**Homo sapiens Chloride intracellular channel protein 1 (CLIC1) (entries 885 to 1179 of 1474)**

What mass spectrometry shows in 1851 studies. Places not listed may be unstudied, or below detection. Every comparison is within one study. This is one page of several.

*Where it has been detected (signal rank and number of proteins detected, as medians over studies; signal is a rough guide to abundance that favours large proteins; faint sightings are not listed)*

• cortical plate; #850 of 2600 (1 study)
• heart left ventricle; #930 of 3100 (5 studies, 500 to 1400)
• HEK293T cells (Homo sapiens with Human immunodeficiency virus 1); #480 of 800 (1 study)
• Mast97 cells; #1600 of 8700 (1 study)
• MDA-MB-435 cells; #780 of 2000 (1 study)
• urothelial tumoroids; #1100 of 3800 (1 study)
• heart; #920 of 2800 (5 studies, 630 to 1100)
• urine; #780 of 2000 (7 studies, 420 to 1300)
• CHME3 cells; #1100 of 3800 (1 study)
• infected red blood cells (Plasmodium falciparum with Homo sapiens); #780 of 1900 (1 study)
• KCNR cells; #1700 of 8700 (1 study)
• blastocyst; #1400 of 5800 (1 study)
• cerebellar white matter; #560 of 890 (1 study)
• NLF cells; #1100 of 3600 (1 study)
• substantia nigra; #1400 of 5000 (2 studies, 1300 to 1400)
• myocardium; #1100 of 2800 (1 study)
• cerebrospinal fluid; #720 of 1200 (3 studies, 460 to 1100)
• testis; #1300 of 3900 (2 studies, 960 to 1600)
• MAST109 cells; #1900 of 8700 (1 study)
• decidua; #930 of 1900 (1 study)
• NP/inner annulus fibrosus; #680 of 990 (1 study)
• hepatocytes; #1300 of 3500 (7 studies, 740 to 1800)
• temporal lobe; #1300 of 3800 (1 study)
• muscle-tendon tissue; #1200 of 3000 (1 study)
• N/TERT-1 keratinocytes; #1900 of 6900 (1 study)
• dental plaque (microbial community with Homo sapiens); #1200 of 2500 (1 study)
• skeletal muscle; #1300 of 2700 (11 studies, middle half 1000 to 1400)
• D283 Med cells; #2400 of 9600 (1 study)
• Purkinje cells; #1400 of 3400 (1 study)
• frontal cortex; #1800 of 5500 (2 studies, 1400 to 2200)
• HLE-B3 cells; #1700 of 4600 (1 study)
• dorsolateral prefrontal cortex; #1300 of 2800 (1 study)
• skeletal muscle fibers; #1200 of 2300 (2 studies, 980 to 1400)
• hippocampus; #1600 of 4200 (3 studies, 1300 to 3000)
• cerebral cortex; #1900 of 5500 (4 studies, 630 to 3700)
• iPSC-derived cardioids; #1800 of 4600 (1 study)
• brain; #1900 of 4500 (4 studies, 1400 to 2400)
• soleus muscle; #2000 of 4700 (2 studies, 1100 to 2800)
• dentate gyrus; #2200 of 4900 (1 study)
• NBL-S cells; #2000 of 3900 (1 study)
• hippocampal graft (Homo sapiens with Mus musculus); #2900 of 7600 (1 study)
• occipital cortex; #2000 of 3800 (1 study)
• germinal vesicle oocytes; #2600 of 6000 (1 study)
• premotor cortex; #2100 of 3700 (1 study)
• parietal cortex; #2200 of 3700 (1 study)
• prefrontal cortex; #2600 of 5100 (2 studies, 880 to 4300)
• middle temporal gyrus; #2100 of 3200 (1 study)
• temporal cortex; #2600 of 4800 (2 studies, 2300 to 2800)
• CA1 region of hippocampus; #2800 of 5300 (1 study)
• sensorimotor cortex; #2200 of 3200 (1 study)
• cerebellum; #2500 of 3700 (1 study)
• perirhinal cortex; #3000 of 4900 (1 study)
• entorhinal cortex; #3100 of 4800 (1 study)

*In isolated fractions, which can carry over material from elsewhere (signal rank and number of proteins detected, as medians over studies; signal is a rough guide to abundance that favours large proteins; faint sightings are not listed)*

• MDA-MB-231 cells, cytosol; #18 of 4200 (1 study)
• THP-1 cells, culture medium; #14 of 2000 (1 study)
• MOLM-14 cells, extracellular vesicles; #17 of 2800 (1 study)
• MM.1S cells, cell surface; #22 of 2900 (1 study)
• PLB-985 cells, extracellular vesicles (Homo sapiens with Aspergillus fumigatus); #21 of 1500 (1 study)
• HT-29 cells, extracellular vesicles; #26 of 2300 (1 study)
• PLB-985 cells, extracellular vesicles; #22 of 1500 (1 study)
• regulatory T cells, extracellular vesicles; #17 of 840 (1 study)
• A3.01 cells, extracellular vesicles; #18 of 770 (1 study)
• engineered vascular tissue, soluble extract; #62 of 8100 (1 study)
• foreskin fibroblasts, cytoplasm; #53 of 5900 (1 study)
• U937 cells, culture medium; #34 of 2100 (1 study)
• SW480 cells, extracellular vesicles; #32 of 1600 (2 studies, 22 to 41)
• LoVo cells, culture medium; #37 of 2100 (1 study)
• CD4+ T cells, extracellular vesicles; #26 of 1000 (1 study)
• MEG-01 cells, secretome; #42 of 2300 (1 study)
• LAPC-4 cells, extracellular vesicles; #67 of 5600 (1 study)
• HT-29 cells, culture medium; #42 of 2200 (1 study)
• Caco-2 cells, extracellular vesicles; #38 of 1700 (1 study)
• COLO 205 cells, culture medium; #44 of 2200 (1 study)
• iPSC-derived astrocytes, extracellular vesicles; #59 of 3600 (1 study)
• BxPC-3 cells, extracellular vesicles; #60 of 3600 (2 studies, 47 to 73)
• trophectoderm stem cells, extracellular vesicles; #50 of 2300 (1 study)
• CD8+ T cells, extracellular vesicles; #27 of 580 (1 study)
• fibroblasts, cytosol (Homo sapiens with Murine respirovirus); #87 of 5900 (1 study)
• fibroblasts, cytosol; #89 of 6100 (1 study)
• natural killer cells, extracellular vesicles; #31 of 700 (1 study)
• brain microvascular endothelial cells, culture medium; #49 of 1700 (1 study)
• K562 cells, lysosomal insoluble fraction; #73 of 3600 (1 study)
• activated naive B cells, cytoplasm; #30 of 560 (1 study)
• amniotic fluid, extracellular vesicles; #76 of 3400 (3 studies, 38 to 110)
• C91/PL cells, virions (Homo sapiens with Human T-lymphotropic virus 1); #60 of 2100 (1 study)
• HUVEC, culture medium; #78 of 3100 (1 study)
• MHCCLM3 cells, extracellular vesicles; #56 of 1500 (1 study)
• K562 cells, NP-40-soluble fraction; #110 of 5400 (1 study)
• MHCC97L cells, extracellular vesicles; #58 of 1500 (1 study)
• MIHA cells, extracellular vesicles; #65 of 1800 (1 study)
• iPSC-derived astrocytes, extracellular vesicles (Homo sapiens with JC polyomavirus); #93 of 3600 (1 study)
• bronchial epithelial cells, mucus; #99 of 4000 (1 study)
• 16HBE14o- cells, microvesicles; #98 of 3800 (1 study)
• BEAS-2B cells, cytoplasm; #100 of 3800 (1 study)
• CD8+ T cell blasts, extracellular vesicles; #14 of 71 (1 study)
• AGS cells, extracellular vesicles (Homo sapiens with Helicobacter pylori); #67 of 1600 (1 study)
• HCT116 cells, culture medium; #85 of 2400 (2 studies, 53 to 120)
• HEK293F cells, cytoplasm; #130 of 5700 (1 study)
• endothelial cell-pericyte junctions, cell-cell junctions; #44 of 630 (1 study)
• nasal epithelial cells, mucus; #110 of 4000 (1 study)
• KE-37 cells, centrosomes; #97 of 3000 (1 study)
• primary NK cells, extracellular vesicles; #74 of 1700 (1 study)
• Caco-2 cells, culture medium; #81 of 2100 (2 studies, 68 to 94)
• ARPE-19 cells, extracellular vesicles; #74 of 1700 (1 study)
• RKO cells, culture medium; #84 of 2200 (1 study)
• MDA-MB-231 cells, cell surface; #39 of 450 (1 study)
• HUVEC, extracellular matrix deposit; #76 of 1700 (1 study)
• MDA-MB-231 cells, sheddome supernatant; #85 of 2100 (1 study)
• Expi293F cells, extracellular vesicles; #100 of 2900 (1 study)
• platelets, extracellular vesicles; #56 of 810 (1 study)
• MHCC97L cells, culture medium; #66 of 1100 (1 study)
• SiHa cells, cytoplasm; #93 of 2200 (1 study)
• MDA-MB-231 cells, culture medium; #98 of 2300 (4 studies, 29 to 140)
• HUVEC, extracellular vesicles (Homo sapiens with Zika virus); #52 of 660 (1 study)
• IMR-90 cells, soluble fraction; #170 of 7100 (1 study)
• virions (Human betaherpesvirus 5 with Homo sapiens); #98 of 2300 (2 studies, 80 to 120)
• virions (Zaire ebolavirus with Homo sapiens); #120 of 3300 (1 study)
• lung, soluble fraction; #99 of 2300 (1 study)
• THP-1 macrophages, culture medium; #65 of 970 (3 studies, 48 to 90)
• glioma cells, extracellular vesicles; #66 of 980 (1 study)
• seminal plasma, extracellular vesicles; #100 of 2200 (1 study)
• HCA2 fibroblasts, cytosol; #39 of 300 (1 study)
• LoVo cells, extracellular vesicles; #100 of 2000 (1 study)
• MIA PaCa-2 cells, soluble fraction; #100 of 2000 (1 study)
• T cells, extracellular vesicles; #54 of 560 (1 study)
• pancreatic ductal adenocarcinoma cells, secretome; #130 of 3100 (1 study)
• MDA-MB-231 cells, extracellular vesicles; #81 of 1200 (9 studies, middle half 44 to 85)
• 16HBE14o- cells, extracellular vesicles; #68 of 830 (1 study)
• neutrophils, cytosol; #74 of 980 (2 studies, 68 to 81)
• BxPC-3 cells, extracellular vesicles (Homo sapiens with Rattus norvegicus); #74 of 960 (1 study)
• HCT116 cells, cytoplasm; #130 of 3000 (2 studies, 75 to 190)
• HepG2 cells, culture medium; #81 of 1100 (1 study)
• RT4 cells, amyloid fraction; #87 of 1300 (1 study)
• AMO-1 cells, cell surface; #130 of 2800 (2 studies, 49 to 210)
• AGS cells, extracellular vesicles; #94 of 1400 (1 study)
• HCT116 cells, extracellular vesicles; #88 of 1200 (2 studies, 54 to 120)
• lung cancer cell lines, culture medium; #160 of 4100 (1 study)
• 16HBE14o- cells, microvesicles (Homo sapiens with Mycobacteroides abscessus); #170 of 4500 (1 study)
• umbilical vein endothelial cells, culture medium; #28 of 120 (1 study)
• SU-DHL-5 cells, chromatin; #150 of 3400 (1 study)
• SW480 cells, culture medium; #160 of 3700 (2 studies, 110 to 200)
• breast adipose tissue, extracellular vesicles; #120 of 2300 (1 study)
• H3255 cells, culture medium; #75 of 840 (1 study)
• COLO 205 cells, extracellular vesicles; #120 of 2100 (1 study)
• naive pluripotent stem cells, chromatin; #200 of 5600 (1 study)
• engineered vascular tissue, ECM-enriched extract (guanidine); #230 of 7800 (1 study)
• LNCaP cells, extracellular vesicles; #160 of 3800 (1 study)
• umbilical vein endothelial cells, mitochondria (Homo sapiens with Acinetobacter baumannii); #130 of 2600 (1 study)
• vascular smooth muscle cells, extracellular vesicles; #130 of 2300 (2 studies, 94 to 160)
• PANC-1 cells, extracellular vesicles; #140 of 2500 (1 study)
• MOLM-13 cells, mitochondria; #120 of 2100 (1 study)
• OVCAR-8 cells, cell surface; #98 of 1300 (1 study)
• brain microvascular endothelial cells, extracellular vesicles; #110 of 1500 (3 studies, 61 to 140)
• MCF10A cells, extracellular vesicles; #79 of 820 (4 studies, 37 to 200)
• Man-13 embryonic stem cells, culture medium; #130 of 2300 (1 study)
• breast cancer bone metastatic cells, Dact1 condensates; #91 of 1100 (1 study)
• NCI-H358 cells in decellularized lung scaffold, extracellular matrix extract (Homo sapiens with Rattus norvegicus); #150 of 3000 (1 study)
• PANC-1 cells, culture medium; #110 of 1600 (3 studies, 110 to 250)
• HIPEC cells, extracellular vesicles (Homo sapiens with Human betaherpesvirus 5); #140 of 2300 (1 study)
• platelets, secretome; #120 of 1900 (1 study)
• HS-5 cells, culture medium; #120 of 1900 (1 study)
• breast cancer cell lines, culture medium; #110 of 1500 (1 study)
• MDA-MB-231 cells, exosomes; #69 of 530 (1 study)
• HT-1197 cells, amyloid fraction; #120 of 1500 (1 study)
• HNSCC cell lines, culture medium; #160 of 3000 (1 study)
• pancreatic cancer cell lines, culture medium; #160 of 2900 (2 studies, 150 to 180)
• ascites, extracellular vesicles; #120 of 1600 (2 studies, 91 to 160)
• LS1034 cells, culture medium; #230 of 5700 (1 study)
• PC-3 cells, extracellular vesicles; #98 of 1000 (3 studies, 89 to 200)
• HEK293F cells, cytosol; #170 of 2900 (1 study)
• bronchoalveolar lavage fluid, depleted of abundant proteins; #110 of 1200 (2 studies, 88 to 130)
• HIPEC cells, extracellular vesicles; #150 of 2200 (1 study)
• cardiac progenitor cells, extracellular vesicles; #98 of 960 (2 studies, 55 to 140)
• myotubes, culture medium; #160 of 2500 (1 study)
• BLaER1 cells, chromatin; #220 of 4800 (1 study)
• MIA PaCa-2 cells, culture medium; #160 of 2500 (3 studies, 110 to 250)
• HPDE cells, culture medium; #140 of 2000 (1 study)
• brain microvascular endothelial cells, extracellular vesicles (Homo sapiens with Escherichia coli); #110 of 1200 (1 study)
• MDA-MB-468 cells, culture medium; #160 of 2400 (1 study)
• HCC4011 cells, culture medium; #99 of 850 (1 study)
• SK-MEL-147 cells, extracellular vesicles; #76 of 500 (1 study)
• LN-308 cells, culture medium; #110 of 1100 (1 study)
• OMM2.5 cells, extracellular vesicles; #140 of 1600 (1 study)
• urine, extracellular vesicles; #130 of 1500 (9 studies, middle half 87 to 210)
• HEK293 cells, cytosol; #210 of 3500 (1 study)
• K562 cells, extracellular vesicles; #150 of 1700 (2 studies, 91 to 210)
• saliva, extracellular vesicles; #120 of 1100 (1 study)
• JEG-3 cells, extracellular vesicles (Homo sapiens with Zika virus); #150 of 1600 (1 study)
• H1299 cells, nuclear inclusions; #210 of 3300 (1 study)
• fibroblasts, mitochondria-enriched membranes; #200 of 3100 (1 study)
• prostate cancer cells, culture medium; #220 of 3600 (2 studies, 120 to 330)
• fibroblasts, culture medium; #140 of 1300 (1 study)
• A431 cells, culture medium; #130 of 1100 (1 study)
• IMR-90 cells, insoluble fraction; #320 of 7300 (1 study)
• KG-1a cells, SMA-resistant membranes; #200 of 2700 (1 study)
• blood plasma, extracellular vesicles; #130 of 1200 (6 studies, 98 to 390)
• DOK cells, migrasomes; #180 of 2300 (1 study)
• Jurkat cells, extracellular vesicles; #220 of 3100 (2 studies, 100 to 330)
• 3D bone model, culture medium; #180 of 2300 (1 study)
• iPSC-derived astrocytes, culture medium; #220 of 3100 (1 study)
• AsPC-1 cells, culture medium; #140 of 1300 (1 study)
• HEK293 cells, culture medium; #200 of 2500 (1 study)
• bone marrow, extracellular vesicles; #120 of 950 (1 study)
• Huh7 cells, culture medium; #150 of 1400 (1 study)
• AC16 cells, extracellular vesicles; #180 of 2000 (1 study)
• monocyte-derived macrophages, culture medium; #120 of 930 (1 study)
• bronchial epithelial cells, apical secretome; #92 of 500 (1 study)
• BJ fibroblasts, protein aggregates; #160 of 1500 (1 study)
• dental pulp stem cells, culture medium; #200 of 2300 (1 study)
• salivary pellicle, pellicle; #89 of 450 (1 study)
• induced pluripotent stem cells, culture medium; #170 of 1600 (1 study)
• KU812 cells, RNA-binding proteome; #160 of 1400 (1 study)
• apoptotic bodies, extracellular vesicles; #210 of 2200 (1 study)
• H1975 cells, culture medium; #130 of 920 (2 studies, 130 to 140)
• colorectal cancer cell lines, culture medium; #290 of 4100 (1 study)
• SUIT-2 cells, culture medium; #200 of 1900 (1 study)
• HEK293 cells, soluble fraction; #300 of 4300 (1 study)
• placental mesenchymal stromal cells, extracellular vesicles; #140 of 880 (1 study)
• Capan-2 cells, culture medium; #110 of 560 (1 study)
• circulating angiogenic cells, culture medium; #160 of 1100 (1 study)
• colorectal cancer organoids, culture medium; #280 of 3700 (1 study)
• adipose-derived mesenchymal stromal cells, culture medium; #290 of 3700 (2 studies, 240 to 330)
• Jurkat cells, SMA-resistant membranes; #180 of 1500 (1 study)
• IMR-90 cells, lysosomes; #170 of 1300 (1 study)
• keratinocytes, integrin adhesion complexes; #180 of 1500 (1 study)
• KM12L4a cells, culture medium; #250 of 2700 (1 study)
• cancer-associated fibroblasts, culture medium; #300 of 4100 (1 study)
• glioblastoma cells, culture medium; #230 of 2300 (2 studies, 120 to 350)
• mesenchymal stem cells, culture medium; #150 of 950 (1 study)
• K562 cells, lysosomes; #300 of 3700 (1 study)
• gastric mucus, mucus; #150 of 970 (1 study)
• kidney organoids, cellular fraction; #320 of 4100 (1 study)
• CD138+ myeloma plasma cells, cell surface; #92 of 330 (1 study)
• kidney organoids, extracellular matrix; #300 of 3500 (1 study)
• pancreatic stellate cells, culture medium; #240 of 2100 (1 study)
• 786-O cells, extracellular vesicles; #140 of 690 (1 study)
• endothelial cells, soluble fraction; #120 of 530 (1 study)
• MRC-5 cells, extracellular vesicles; #160 of 860 (2 studies, 91 to 220)
• JEG-3 cells, extracellular vesicles; #220 of 1600 (1 study)
• H1703 cells, culture medium; #180 of 1100 (1 study)
• MCF-7 cells, extracellular vesicles; #200 of 1500 (6 studies, 60 to 620)
• skin, cellular extract; #210 of 1500 (1 study)
• C-33 A cells, cytoplasm; #260 of 2300 (1 study)
• Caco-2 cells, membranes; #280 of 2600 (1 study)
• pancreatic cancer cell lines, cell surface; #340 of 3600 (1 study)
• BxPC-3 cells, culture medium; #290 of 2600 (1 study)
• iPSC-derived cardiomyocytes, culture medium; #240 of 1500 (1 study)
• blood vessel organoids, secretome; #140 of 510 (1 study)
• HaCaT cells, culture medium; #200 of 1100 (3 studies, 170 to 360)
• SK-OV-3 cells, extracellular vesicles; #210 of 1200 (1 study)
• MDA-MB-231 cells, membranes; #410 of 4300 (1 study)
• MCF7 cells, cytosol; #180 of 810 (1 study)
• HPDE H6c7 cells, culture medium; #140 of 510 (1 study)
• aorta, anion exchange early peak; #220 of 1200 (1 study)
• stomach, ultrafiltrate below 10 kDa; #260 of 1700 (1 study)
• adipocytes, culture medium; #260 of 1600 (1 study)
• endothelial cells, extracellular vesicles; #220 of 1100 (1 study)
• stem cells from human exfoliated deciduous teeth, culture medium; #300 of 2100 (1 study)
• U2OS cells, mitochondria-enriched membranes; #410 of 3900 (1 study)
• ASC52telo cells, extracellular vesicles; #400 of 3700 (1 study)
• trophectoderm stem cells, cell surface; #210 of 1000 (1 study)
• iPSC-derived cortical neurons, insoluble fraction; #380 of 3200 (1 study)
• keratinocytes, culture medium; #270 of 1600 (1 study)
• kidney machine perfusate, depleted of abundant proteins; #170 of 600 (1 study)
• blood plasma, depleted of abundant proteins; #270 of 1600 (7 studies, 140 to 560)
• bone marrow mesenchymal stem cells, culture medium; #190 of 760 (2 studies, 160 to 220)
• H69AR cells, membranes; #200 of 830 (1 study)
• MDA-MB-231 cells, nucleus; #480 of 4600 (1 study)
• HEK293T cells, culture medium; #280 of 1600 (1 study)
• MDS-L cells, nucleus; #340 of 2400 (1 study)
• MRC-5 cells, membranes; #210 of 870 (1 study)
• L363 cells, cell surface; #380 of 3000 (1 study)
• pancreatic cancer cells, culture medium; #260 of 1300 (1 study)
• aorta, anion exchange late peak; #250 of 1200 (1 study)
• induced pluripotent stem cells, mitochondria-enriched membranes; #420 of 3300 (1 study)
• HCC4006 cells, culture medium; #210 of 850 (1 study)
• U2OS cells, nucleus; #400 of 3100 (1 study)
• pancreatic cancer stem cells, culture medium; #270 of 1400 (1 study)
• NCI-H358 tumoroids, extracellular matrix extract; #370 of 2500 (1 study)
• H2228 cells, culture medium; #270 of 1300 (1 study)
• hemodialysis filter membrane eluate, eluate; #240 of 1000 (1 study)
• U2OS cells, microtubule-enriched residue; #400 of 2800 (1 study)
• HL-60 cells, SMA-resistant membranes; #280 of 1400 (1 study)
• endometrial tumor, extracellular vesicles; #230 of 900 (1 study)
• cancer-associated myofibroblasts, culture medium; #240 of 1000 (1 study)
• HEK293F cells, nucleus; #540 of 5100 (1 study)
• U2OS cells, mitochondrial membranes; #460 of 3600 (1 study)
• carotid atherosclerotic plaque, extracellular vesicles; #230 of 900 (1 study)
• HL-60 cells, nucleus; #310 of 1600 (2 studies, 250 to 370)
• RPE1 cells, DNA-protein cross-links; #360 of 2200 (1 study)
• HCT116 cells, nucleus; #480 of 3500 (3 studies, 300 to 1200)
• HBEC34-KT cells, culture medium; #300 of 1400 (1 study)
• umbilical vein endothelial cells, mitochondria; #440 of 2900 (1 study)
• 1411H cells, culture medium; #260 of 990 (1 study)
• dermal fibroblasts, extracellular matrix; #320 of 1400 (1 study)